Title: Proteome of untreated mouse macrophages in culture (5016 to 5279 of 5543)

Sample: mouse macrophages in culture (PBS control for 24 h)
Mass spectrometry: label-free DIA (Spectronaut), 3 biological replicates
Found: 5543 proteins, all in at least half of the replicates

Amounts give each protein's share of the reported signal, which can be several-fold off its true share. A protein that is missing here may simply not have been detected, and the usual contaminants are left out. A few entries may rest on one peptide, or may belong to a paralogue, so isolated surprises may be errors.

Smarcd1 [Q61466]: 3.9 ppm; Sntb1 [Q99L88]: 3.9 ppm; Wdr13 [Q91V09]: 3.9 ppm; Birc5 [O70201]: 3.9 ppm; Mycbp2 [Q7TPH6]: 3.9 ppm; Rabl3 [Q9D4V7]: 3.9 ppm; Pi4kb [Q8BKC8]: 3.9 ppm; Nme6 [O88425]: 3.9 ppm; Rbm45 [Q8BHN5]: 3.9 ppm; Tsc2 [Q61037]: 3.9 ppm; Arhgap12 [Q8C0D4]: 3.8 ppm; Pxmp4 [Q9JJW0]: 3.8 ppm; Sap130 [Q8BIH0]: 3.8 ppm; Fggy [A2AJL3]: 3.8 ppm; Zmym2 [Q9CU65]: 3.8 ppm; Tnks1bp1 [P58871]: 3.8 ppm; Borcs5 [Q9D920]: 3.8 ppm; Mfsd3 [Q5U419]: 3.8 ppm.
Dmxl2 [Q8BPN8]: 3.8 ppm; Lipt2 [Q9D009]: 3.8 ppm; Habp4 [Q9JKS5]: 3.8 ppm; Klhl25 [Q8R2P1]: 3.8 ppm; Ripor1 [Q68FE6]: 3.8 ppm; Fars2 [Q99M01]: 3.8 ppm; Ptk2 [P34152]: 3.8 ppm; Uimc1 [Q5U5Q9]: 3.8 ppm; Arhgap21 [Q6DFV3]: 3.8 ppm; Cd302 [Q9DCG2]: 3.8 ppm; Mapkap1 [Q8BKH7]: 3.8 ppm; Ilrun [Q3TT38]: 3.8 ppm; Tmem254 [P0DN89]: 3.7 ppm; Mcur1 [Q9CXD6]: 3.7 ppm; Ttpal [Q9D3D0]: 3.7 ppm; Taf4b [G5E8Z2]: 3.7 ppm; Mrpl57 [Q9CQF8]: 3.7 ppm; Gpatch11 [Q3UFS4]: 3.7 ppm.
Inip [Q3TXT3]: 3.6 ppm; Zdhhc6 [Q9CPV7]: 3.6 ppm; Pdpk1 [Q9Z2A0]: 3.6 ppm; Tp53bp2 [Q8CG79]: 3.6 ppm; Cwc25 [Q9DBF7]: 3.6 ppm; Slc30a9 [Q5IRJ6]: 3.6 ppm; Asf1a [Q9CQE6]: 3.6 ppm; Trim3 [Q9R1R2]: 3.6 ppm; Xpo6 [Q924Z6]: 3.6 ppm; Mrps10 [Q80ZK0]: 3.6 ppm; Leng8 [Q8CBY3]: 3.6 ppm; Ccdc88a [Q5SNZ0]: 3.6 ppm; Atrn [Q9WU60]: 3.6 ppm; Ahsa2 [Q8N9S3]: 3.6 ppm; Aass [Q99K67]: 3.6 ppm; Kif20b [Q80WE4]: 3.6 ppm; Yju2 [Q9D6J3]: 3.6 ppm; Epha2 [Q03145]: 3.6 ppm.
Isoc2b [Q9DCC7]: 3.5 ppm; Yipf6 [Q8BR70]: 3.5 ppm; Usp3 [Q91W36]: 3.5 ppm; Med28 [Q920D3]: 3.5 ppm; Sorcs2 [Q9EPR5]: 3.5 ppm; Dctpp1 [Q9QY93]: 3.5 ppm; Abcb4 [P21440]: 3.5 ppm; Map2k7 [Q8CE90]: 3.5 ppm; Med31 [Q9CXU1]: 3.5 ppm; Dynlt3 [P56387]: 3.5 ppm; Insr [P15208]: 3.5 ppm; Hyal1 [Q91ZJ9]: 3.5 ppm; Kctd21 [Q3URF8]: 3.5 ppm; Nmnat3 [Q99JR6]: 3.5 ppm; B3galt6 [Q91Z92]: 3.5 ppm; Atp11a [P98197]: 3.5 ppm; Ripk2 [P58801]: 3.4 ppm; Capn7 [Q9R1S8]: 3.4 ppm.
Bub1b [Q9Z1S0]: 3.4 ppm; Grm1 [P97772]: 3.4 ppm; Tcp11l1 [Q8BTG3]: 3.4 ppm; Eogt [Q8BYW9]: 3.4 ppm; Bsdc1 [Q80Y55]: 3.4 ppm; Slc12a2 [P55012]: 3.4 ppm; Dph2 [Q9CR25]: 3.4 ppm; Uqcc3 [Q8K2T4]: 3.4 ppm; Mon1a [Q6PDG8]: 3.4 ppm; Cyp3a13 [Q64464]: 3.4 ppm; Aldh1a2 [Q62148]: 3.3 ppm; Ift20 [Q61025]: 3.3 ppm; Prkrip1 [Q9CWV6]: 3.3 ppm; Suds3 [Q8BR65]: 3.3 ppm; Golph3l [Q8R088]: 3.3 ppm; Prodh [Q9WU79]: 3.3 ppm; Tpmt [O55060]: 3.3 ppm; Mthfr [Q9WU20]: 3.3 ppm.
Jund [P15066]: 3.3 ppm; Nf2 [P46662]: 3.3 ppm; Fli1 [P26323]: 3.3 ppm; Dmgdh [Q9DBT9]: 3.3 ppm; Snx14 [Q8BHY8]: 3.3 ppm; Foxp1 [P58462]: 3.3 ppm; Mfn2 [Q80U63]: 3.3 ppm; Smarcad1 [Q04692]: 3.3 ppm; Slc25a30 [Q9CR58]: 3.2 ppm; Ss18 [Q62280]: 3.2 ppm; Hdac10 [Q6P3E7]: 3.2 ppm; Eif2ak4 [Q9QZ05]: 3.2 ppm; Abcc5 [Q9R1X5]: 3.2 ppm; Rbm34 [Q8C5L7]: 3.1 ppm; Oma1 [Q9D8H7]: 3.1 ppm; Rapgef2 [Q8CHG7]: 3.1 ppm; Llgl1 [Q80Y17]: 3.1 ppm; Zfyve21 [Q8VCM3]: 3.1 ppm.
Pros1 [Q08761]: 3.1 ppm; Cyp4a10 [O88833]: 3.1 ppm; Ipo8 [Q7TMY7]: 3.1 ppm; Fastkd2 [Q922E6]: 3.1 ppm; Rps6kc1 [Q8BLK9]: 3.1 ppm; Ndel1 [Q9ERR1]: 3.1 ppm; Atp6v0a2 [P15920]: 3.1 ppm; Zfyve16 [Q80U44]: 3.1 ppm; Tmem208 [Q9CR96]: 3.1 ppm; Pbx2/Pbx1 [O35984]: 3.1 ppm; Mitochondrial protein C2orf69 homolog (Q9D9H8): 3.1 ppm; Aurka [P97477]: 3.1 ppm; Gpn2 [Q8VEJ1]: 3.1 ppm; Pigx [Q99LV7]: 3.1 ppm; Desi2 [Q9D291]: 3.1 ppm; Xpc [P51612]: 3.1 ppm; Gtf3c2 [Q8BL74]: 3.1 ppm; Gins3 [Q9CY94]: 3.1 ppm.
Tfdp1 [Q08639]: 3 ppm; Atpaf1 [Q811I0]: 3 ppm; Abcg2 [Q7TMS5]: 3 ppm; Rcn1 [Q05186]: 3 ppm; Cep250 [Q60952]: 3 ppm; Fkbp11 [Q9D1M7]: 3 ppm; Lage3 [Q9CR70]: 3 ppm; Uqcc4 [Q6RUT7]: 3 ppm; Pex13 [Q9D0K1]: 3 ppm; Abhd17a [Q99JW1]: 3 ppm; Sipa1l3 [G3X9J0]: 3 ppm; Zfyve19 [Q9DAZ9]: 3 ppm; Rft1 [Q8C3B8]: 3 ppm; Laptm4a [Q60961]: 2.9 ppm; Med20 [Q9R0X0]: 2.9 ppm; Ctnnbip1 [Q9JJN6]: 2.9 ppm; Arid4b [A2CG63]: 2.9 ppm; Prpf39 [Q8K2Z2]: 2.9 ppm.
Gtf2h2 [Q9JIB4]: 2.9 ppm; Dstyk [Q6XUX1]: 2.9 ppm; Ndufv3 [Q8BK30]: 2.9 ppm; Rrp36 [Q3UFY0]: 2.9 ppm; Letmd1 [Q924L1]: 2.9 ppm; Alg12 [Q8VDB2]: 2.9 ppm; Tmem131 [O70472]: 2.9 ppm; Zdhhc3 [Q8R173]: 2.9 ppm; Fbxo7 [Q3U7U3]: 2.9 ppm; Rad51 [Q08297]: 2.9 ppm; Lox [P28301]: 2.8 ppm; Wac [Q924H7]: 2.8 ppm; Gstm6 [O35660]: 2.8 ppm; Fbn1 [Q61554]: 2.8 ppm; Orc2 [Q60862]: 2.8 ppm; Grk6 [O70293]: 2.8 ppm; Khnyn [Q80U38]: 2.8 ppm; Rnf115 [Q9D0C1]: 2.8 ppm.
Tnrc6a [Q3UHK8]: 2.8 ppm; LRWD1 [Q8BUI3]: 2.8 ppm; Plpp6 [Q9D4F2]: 2.8 ppm; Igsf10 [Q3V1M1]: 2.8 ppm; Clic5 [Q8BXK9]: 2.8 ppm; Otud7b [B2RUR8]: 2.7 ppm; B4gat1 [Q8BWP8]: 2.7 ppm; Qtrt2 [B8ZXI1]: 2.7 ppm; Eif1ad [Q3THJ3]: 2.7 ppm; Scaf1 [Q5U4C3]: 2.7 ppm; Ocrl [Q6NVF0]: 2.7 ppm; Pnpla2 [Q8BJ56]: 2.7 ppm; Nkap [Q9D0F4]: 2.7 ppm; Taf10 [Q8K0H5]: 2.7 ppm; Slco1b2 [Q9JJL3]: 2.7 ppm; Lysmd3 [Q99LE3]: 2.7 ppm; Wars2 [Q9CYK1]: 2.7 ppm; Slc35a1 [Q61420]: 2.6 ppm.
Mtfr2 [Q8VED8]: 2.6 ppm; Pak4 [Q8BTW9]: 2.6 ppm; Il1rn [P25085]: 2.6 ppm; Stk26 [Q99JT2]: 2.6 ppm; Unc119b [Q8C4B4]: 2.6 ppm; Ndufaf5 [A2APY7]: 2.6 ppm; Nab1 [Q61122]: 2.6 ppm; Mphosph6 [Q9D1Q1]: 2.6 ppm; Dusp12 [Q9D0T2]: 2.6 ppm; UPF0598 protein C8orf82 homolog (Q8VE95): 2.6 ppm; Aktip [Q64362]: 2.6 ppm; Tmem222 [Q8BVA2]: 2.6 ppm; Gmpr [Q9DCZ1]: 2.6 ppm; Mrpl42 [Q9CPV3]: 2.5 ppm; Clcn3 [P51791]: 2.5 ppm; Phlda3 [Q9WV95]: 2.5 ppm; Pyhin1 [Q8BV49]: 2.5 ppm; Med9 [Q8VCS6]: 2.5 ppm.
Camlg [P49070]: 2.5 ppm; Usp33 [Q8R5K2]: 2.5 ppm; Pkig [O70139]: 2.5 ppm; Mrps12 [O35680]: 2.5 ppm; Limk2 [O54785]: 2.5 ppm; Wdtc1 [Q80ZK9]: 2.5 ppm; Tbc1d24 [Q3UUG6]: 2.5 ppm; Zhx1 [P70121]: 2.4 ppm; Alg11 [Q3TZM9]: 2.4 ppm; Nus1 [Q99LJ8]: 2.4 ppm; Crtc2 [Q3U182]: 2.4 ppm; Ep400 [Q8CHI8]: 2.4 ppm; Ccnh [Q61458]: 2.4 ppm; Nxt1 [Q9QZV9]: 2.4 ppm; Ppp1r12b [Q8BG95]: 2.4 ppm; Lpcat4 [Q6NVG1]: 2.4 ppm; Zgpat [Q8VDM1]: 2.4 ppm; Clcn4 [Q61418]: 2.4 ppm.
Slc46a1 [Q6PEM8]: 2.4 ppm; Mtrf1l [Q8BJU9]: 2.4 ppm; Pkd2 [O35245]: 2.4 ppm; UPF0461 protein C5orf24 homolog (Q80X32): 2.4 ppm; Slc39a14 [Q75N73]: 2.4 ppm; Trim65 [Q8BFW4]: 2.4 ppm; Cdc42ep2 [Q8JZX9]: 2.4 ppm; Phf23 [Q8BSN5]: 2.3 ppm; Tmem186 [Q9CR76]: 2.3 ppm; Stx3 [Q64704]: 2.3 ppm; Bcar3 [Q9QZK2]: 2.3 ppm; Met [P16056]: 2.3 ppm; Tab2 [Q99K90]: 2.3 ppm; Fabp7 [P51880]: 2.3 ppm; Gnpda2 [Q9CRC9]: 2.3 ppm; Znf706 [Q9D115]: 2.3 ppm; S1pr1 [O08530]: 2.3 ppm; Yeats4 [Q9CR11]: 2.3 ppm.
Pcnx4 [Q3UVY5]: 2.3 ppm; Fmc1 [Q9CR13]: 2.3 ppm; Nme4 [Q9WV84]: 2.3 ppm; Htra1 [Q9R118]: 2.3 ppm; Hps5 [P59438]: 2.3 ppm; Fastkd5 [Q7TMV3]: 2.3 ppm; Zfand1 [Q8BFR6]: 2.3 ppm; Fuca2 [Q99KR8]: 2.2 ppm; Rfx1 [P48377]: 2.2 ppm; Esrra [O08580]: 2.2 ppm; Itprip [Q3TNL8]: 2.2 ppm; Ppp2r5b [Q6PD28]: 2.2 ppm; Rps6ka5 [Q8C050]: 2.2 ppm; Asb6 [Q91ZU1]: 2.2 ppm; Lyrm7 [Q9DA03]: 2.2 ppm; Dse [Q8BLI4]: 2.2 ppm; Usp48 [Q3V0C5]: 2.2 ppm; Gtf2h4 [O70422]: 2.2 ppm.
Atf7 [Q8R0S1]: 2.2 ppm; Tmem59 [Q9QY73]: 2.1 ppm; Timp2 [P25785]: 2.1 ppm; Tjap1 [Q9DCD5]: 2.1 ppm; Sharpin [Q91WA6]: 2.1 ppm; Naa16 [Q9DBB4]: 2.1 ppm; Il10rb [Q61190]: 2.1 ppm; Setd6 [Q9CWY3]: 2.1 ppm; Tnfaip8l2 [Q9D8Y7]: 2.1 ppm; Pdp1 [Q3UV70]: 2.1 ppm; Pomk [Q3TUA9]: 2.1 ppm; Sds [Q8VBT2]: 2.1 ppm.